== RHTO_02549, Rho guanyl-nucleotide exchange factor in Rhodotorula toruloides ==

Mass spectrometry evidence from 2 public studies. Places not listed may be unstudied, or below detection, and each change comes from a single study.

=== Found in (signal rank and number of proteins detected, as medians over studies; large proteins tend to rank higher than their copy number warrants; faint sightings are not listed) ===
- cultured cells  #1700 of 2800 (1 study)

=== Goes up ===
- Rhodotorula toruloides CBS 14 cells grown in batch bioreactor cultures under nitrogen limitation; xylose vs glucose as sole carbon source: 2.7× (n=3)
- Rhodotorula toruloides cells grown on xylose in batch bioreactors; 120 h stationary phase vs 48 h exponential phase: 1.9× (n=3)